**Mus musculus Rnps1 RNA-binding protein with serine-rich domain 1 (entries 1 to 188 of 377)**

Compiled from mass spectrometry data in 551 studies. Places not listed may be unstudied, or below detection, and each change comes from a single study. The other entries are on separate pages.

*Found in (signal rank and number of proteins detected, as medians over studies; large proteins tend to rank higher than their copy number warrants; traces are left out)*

• hepatoma cells | rank 370 of 8600 (1 study)
• forebrain excitatory neurons | rank 300 of 4700 (1 study)
• cancer-associated fibroblasts | rank 430 of 5500 (1 study)
• J774A.1 cells | rank 350 of 3200 (2 studies, 240 to 460)
• CGR8 cells | rank 510 of 6000 (1 study)
• thymus | rank 600 of 7900 (2 studies, 440 to 750)
• MEF cells | rank 480 of 5100 (1 study)
• mIMCD-3 cells | rank 510 of 5100 (2 studies, 210 to 800)
• macrophages | rank 540 of 5500 (2 studies, 450 to 620)
• BMA3.1A7 cells | rank 620 of 5500 (1 study)
• intestine | rank 760 of 7800 (2 studies, 380 to 1100)
• round spermatids | rank 670 of 6100 (2 studies, 670 to 680)
• muscle stem cells | rank 670 of 5900 (2 studies, 420 to 920)
• liver-recruited macrophages | rank 600 of 4600 (1 study)
• pluripotent stem cells | rank 750 of 7000 (1 study)
• GT1-7 cells | rank 610 of 4200 (1 study)
• CD8+ T cells | rank 780 of 6500 (15 studies, middle half 640 to 1200)
• spinal cord macrophages | rank 890 of 8400 (1 study)
• bone marrow | rank 860 of 7600 (2 studies, 790 to 940)
• intestinal epithelial cells | rank 890 of 7300 (1 study)
• small cell lung cancer cells | rank 800 of 5700 (1 study)
• large intestine | rank 910 of 7300 (1 study)
• hematopoietic stem cells | rank 790 of 5100 (2 studies, 690 to 880)
• jejunum | rank 910 of 6700 (2 studies, 810 to 1000)
• pre-B cells | rank 620 of 3000 (2 studies, 460 to 790)
• RAW264.7 cells | rank 800 of 4900 (5 studies, 600 to 1400)
• activated B cells | rank 1000 of 7800 (2 studies, 880 to 1100)
• BV-2 cells | rank 910 of 6200 (3 studies, 540 to 2000)
• Y1 cells | rank 680 of 3400 (1 study)
• small intestine epithelium | rank 770 of 4200 (2 studies, 730 to 810)
• spermatocytes | rank 990 of 7000 (1 study)
• Renca cells | rank 360 of 920 (1 study)
• Hepa 1-6 cells | rank 950 of 6100 (2 studies, 530 to 1400)
• Neuro-2a cells | rank 880 of 5200 (4 studies, 690 to 1100)
• primary neurons | rank 1200 of 9200 (1 study)
• C2C12 cells | rank 960 of 6100 (2 studies, 370 to 1600)
• leukemia stem cells | rank 970 of 6100 (2 studies, 560 to 1400)
• Hoxb8 progenitor cells | rank 860 of 4800 (1 study)
• γδT17 cells | rank 990 of 6100 (1 study)
• Paneth cells (Mus musculus with Salmonella enterica) | rank 870 of 4600 (1 study)
• Paneth cells | rank 870 of 4600 (1 study)
• neuroblastoma tumor | rank 1200 of 8200 (2 studies, 890 to 1500)
• anterior presomitic mesoderm | rank 1100 of 7500 (1 study)
• somites | rank 1100 of 7500 (1 study)
• spermatogonia | rank 1000 of 5900 (2 studies, 960 to 1100)
• J774A.1 cells (Mus musculus with Mycobacterium smegmatis) | rank 280 of 430 (1 study)
• posterior presomitic mesoderm | rank 1100 of 7400 (1 study)
• preMegE bone marrow progenitors | rank 880 of 4200 (1 study)
• head | rank 1000 of 5800 (1 study)
• marginal zone B cells | rank 960 of 4900 (1 study)
• splenic marginal zone B cells | rank 960 of 4900 (1 study)
• embryonic stem cells | rank 980 of 5000 (25 studies, middle half 650 to 1300)
• IMG microglial cells | rank 1200 of 7700 (2 studies, 1200 to 1300)
• pancreatic cancer cells | rank 1200 of 7100 (1 study)
• ovary | rank 1200 of 6900 (2 studies, 380 to 2000)
• lineage-negative bone marrow cells | rank 900 of 4000 (1 study)
• visceral adipose tissue | rank 1100 of 6300 (2 studies, 990 to 1300)
• cerebellum | rank 1100 of 5700 (8 studies, middle half 790 to 1300)
• skin | rank 1000 of 5100 (2 studies, 930 to 1100)
• E0771 cells | rank 1100 of 6000 (1 study)
• hematopoietic progenitor cells | rank 1200 of 6600 (1 study)
• naive CD8+ T cells | rank 990 of 4700 (2 studies, 650 to 1300)
• lung adenocarcinoma cells | rank 1100 of 5500 (1 study)
• lung tumor-derived cells | rank 630 of 1800 (1 study)
• paw skin | rank 1200 of 6900 (2 studies, 1000 to 1400)
• spleen B cells | rank 1100 of 5900 (2 studies, 1100 to 1200)
• LSK hematopoietic stem and progenitor cells | rank 580 of 1500 (1 study)
• MIN6 cells | rank 1100 of 5600 (2 studies, 1000 to 1200)
• retina | rank 830 of 3100 (13 studies, middle half 620 to 1100)
• intestinal crypts | rank 920 of 3800 (2 studies, 870 to 980)
• CD4+ T cells | rank 1200 of 6600 (8 studies, middle half 780 to 1500)
• natural killer cells | rank 1000 of 4600 (2 studies, 660 to 1400)
• preCFU-E bone marrow progenitors | rank 1000 of 4400 (1 study)
• activated splenocytes | rank 1100 of 5000 (1 study)
• primary myoblasts | rank 1100 of 5000 (2 studies, 850 to 1300)
• dorsal root ganglion | rank 1500 of 8800 (2 studies, 1300 to 1700)
• neural retina | rank 1200 of 6200 (2 studies, 680 to 1800)
• RIL-175 cells | rank 680 of 1900 (1 study)
• mammary tumor cells | rank 840 of 2800 (2 studies, 500 to 1200)
• bone marrow pro/pre-B cells | rank 1000 of 4200 (1 study)
• stomach | rank 1400 of 7700 (3 studies, 960 to 2000)
• type II pneumocytes | rank 660 of 1600 (1 study)
• mast cells | rank 1300 of 6600 (1 study)
• NSC-34 cells | rank 1300 of 6300 (1 study)
• T cells | rank 1300 of 6100 (3 studies, 850 to 1500)
• cortical neurons | rank 1200 of 5200 (8 studies, middle half 970 to 1600)
• cytotoxic T cells | rank 1400 of 6600 (5 studies, 1200 to 2000)
• kidney glomerulus | rank 1600 of 8800 (1 study)
• spleen | rank 1500 of 7000 (10 studies, middle half 920 to 1900)
• microglia | rank 1400 of 6000 (9 studies, middle half 1000 to 1900)
• embryonic fibroblasts | rank 1300 of 5000 (25 studies, middle half 990 to 1700)
• bone marrow-derived dendritic cells | rank 1000 of 3200 (1 study)
• neocortex | rank 1300 of 5100 (1 study)
• kidney medullary cells | rank 1200 of 4200 (1 study)
• NCU10K cells | rank 1100 of 3600 (1 study)
• intestinal organoids | rank 1200 of 4600 (3 studies, 540 to 1900)
• Pfa1 cells | rank 1200 of 4100 (1 study)
• naive CD4+ T cells | rank 1100 of 3800 (3 studies, 1100 to 1600)
• Pfa1 embryonic fibroblasts | rank 810 of 1900 (1 study)
• gonadal adipose tissue | rank 1500 of 6400 (1 study)
• induced regulatory T cells | rank 1100 of 3800 (1 study)
• thoracic aorta | rank 1700 of 7900 (1 study)
• embryo | rank 1400 of 5400 (2 studies, 1300 to 1400)
• gastruloids | rank 1400 of 5000 (1 study)
• N9 microglia | rank 1500 of 6300 (1 study)
• CLU177 cells | rank 1200 of 4100 (1 study)
• T-cell blasts | rank 1300 of 4100 (1 study)
• dentate gyrus granule cell layer | rank 1200 of 3700 (1 study)
• testis | rank 1700 of 7200 (5 studies, 1100 to 2000)
• colon | rank 1800 of 8200 (4 studies, 1600 to 2800)
• inhibitory forebrain neurons | rank 1200 of 3800 (1 study)
• subcutaneous adipose tissue | rank 1600 of 6200 (2 studies, 1100 to 2000)
• Th17 cells | rank 1300 of 4600 (2 studies, 1000 to 1700)
• fetal liver HSPCs | rank 1200 of 3800 (1 study)
• cortical thymic epithelial cells | rank 1100 of 2900 (1 study)
• small intestine | rank 1600 of 6000 (2 studies, 480 to 2700)
• NIH-3T3 cells | rank 1400 of 4900 (7 studies, 790 to 2000)
• AML cells | rank 1500 of 5600 (1 study)
• Hoxb8-derived macrophages | rank 1500 of 5100 (2 studies, 1400 to 1600)
• neural stem cells | rank 1300 of 4000 (3 studies, 1300 to 1700)
• AML12 cells | rank 1300 of 4100 (3 studies, 1000 to 1700)
• spleen T cells | rank 1200 of 3300 (1 study)
• cardiac endothelial cells | rank 960 of 2100 (1 study)
• lung | rank 1700 of 6800 (10 studies, middle half 1200 to 2300)
• cortical cultures | rank 1100 of 2700 (2 studies, 180 to 2000)
• activated CD4+ T cells | rank 1400 of 4600 (2 studies, 920 to 1900)
• peritoneal macrophages | rank 1700 of 6800 (1 study)
• immortalized bone marrow-derived macrophages | rank 1400 of 4400 (5 studies, 690 to 2100)
• cultured microglia | rank 1800 of 7000 (1 study)
• calvarial osteoblasts | rank 1500 of 4800 (1 study)
• pancreatic epithelial cells | rank 1600 of 5400 (1 study)
• EpH4 cells | rank 920 of 1800 (1 study)
• bone marrow-derived macrophages | rank 1600 of 5600 (10 studies, middle half 1400 to 2000)
• brain endothelial cells | rank 1600 of 5500 (3 studies, 1400 to 2400)
• fibroblasts | rank 1800 of 6400 (2 studies, 1400 to 2200)
• blood myeloid cells | rank 1800 of 6000 (1 study)
• tenocytes | rank 1800 of 6200 (1 study)
• LM3 cells | rank 1700 of 5800 (1 study)
• cardiac outflow tract | rank 1800 of 6200 (1 study)
• forearm bone | rank 1900 of 6400 (1 study)
• CT26 cells | rank 1100 of 2100 (1 study)
• neural progenitor cells | rank 1600 of 4600 (2 studies, 1500 to 1700)
• femur | rank 1900 of 6200 (1 study)
• gonadal white adipocytes | rank 2100 of 7600 (1 study)
• pelvis | rank 1900 of 6100 (1 study)
• nucleus pulposus | rank 1600 of 4300 (1 study)
• granulosa cells | rank 1400 of 3200 (1 study)
• colon absorptive progenitor cells | rank 1000 of 1600 (1 study)
• Hoxb8-derived neutrophils | rank 1500 of 3900 (1 study)
• reprogrammed hepatocytes | rank 1500 of 3800 (1 study)
• lung tumor | rank 1800 of 5000 (2 studies, 870 to 2600)
• blood progenitor cells | rank 2300 of 8300 (1 study)
• Ba/F3 cells | rank 1800 of 4900 (3 studies, 1400 to 2100)
• bone marrow neutrophils | rank 1600 of 4000 (3 studies, 600 to 1800)
• muscle-tendon junction | rank 1500 of 3400 (1 study)
• cortical GFP-negative cells | rank 1600 of 3900 (2 studies, 1200 to 2000)
• colon crypt stem cells | rank 1000 of 1600 (1 study)
• pancreas | rank 2200 of 7400 (2 studies, 1600 to 2800)
• astrocytes | rank 2100 of 6800 (2 studies, 1900 to 2400)
• MutuDC cells | rank 2100 of 6400 (1 study)
• blastocyst | rank 1700 of 4400 (3 studies, 1500 to 1900)
• peritoneal exudate cells | rank 1800 of 4700 (1 study)
• pancreatic islets | rank 2200 of 7200 (4 studies, 1300 to 3300)
• osteoclasts | rank 1500 of 3400 (1 study)
• LLC cells | rank 1900 of 5500 (1 study)
• colon enterocytes | rank 1000 of 1500 (1 study)
• Hoxb8-FL cells | rank 1300 of 2600 (1 study)
• olfactory bulb | rank 1600 of 3600 (3 studies, 1300 to 1900)
• cortical cultures (Mus musculus with Human alphaherpesvirus 1) | rank 1700 of 4100 (1 study)
• splenic red pulp macrophages | rank 2100 of 6400 (1 study)
• activated T cells | rank 1300 of 2300 (1 study)
• sciatic nerve | rank 2200 of 6700 (4 studies, 1400 to 2500)
• cortical astrocytes | rank 2200 of 6500 (1 study)
• hepatocytes | rank 2200 of 6600 (3 studies, 1600 to 4100)
• frontal cortex | rank 2000 of 5400 (2 studies, 1700 to 2300)
• abscess interface (Mus musculus with Staphylococcus aureus) | rank 1300 of 2200 (1 study)
• tail tendon | rank 1400 of 2300 (1 study)
• midbrain | rank 2000 of 5100 (1 study)
• skeletal muscle | rank 1900 of 4600 (5 studies, 800 to 3400)
• brown adipose tissue | rank 2200 of 6000 (5 studies, 810 to 3600)
• immortalized macrophages | rank 2000 of 4900 (1 study)
• spinal cord stem cell cultures | rank 2000 of 4900 (1 study)
• dorsal root ganglion macrophages | rank 1200 of 1900 (1 study)
• lung neutrophils | rank 1900 of 4200 (1 study)
• C2C12 myotubes | rank 2100 of 5400 (2 studies, 1800 to 2500)
• glomerulus | rank 2100 of 5100 (4 studies, 640 to 2900)
• Purkinje cells | rank 1500 of 2600 (1 study)
• kidney abscess (Mus musculus with Staphylococcus aureus) | rank 1300 of 2100 (1 study)